**GOSR2 Uncharacterized protein, Gallus gallus**

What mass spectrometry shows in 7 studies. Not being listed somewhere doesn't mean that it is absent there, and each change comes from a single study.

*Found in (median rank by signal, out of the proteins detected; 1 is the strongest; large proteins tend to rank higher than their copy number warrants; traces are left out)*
• embryonic fibroblasts — no. 1000 of 2300 (1 study)
• chondrogenic micromass culture — no. 1700 of 5900 (1 study)
• DT40 cells — no. 1900 of 5100 (2 studies, 1600 to 2200)
• midbrain — no. 2800 of 5800 (1 study)
• liver — no. 2800 of 5300 (1 study)
• brain — no. 4100 of 6300 (1 study)

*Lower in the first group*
• day 6 vs day 1 of chondrogenic culture — chondrogenic micromass cultures from chicken embryonic limb bud chondroprogenitor cells — 2.4× (n=3)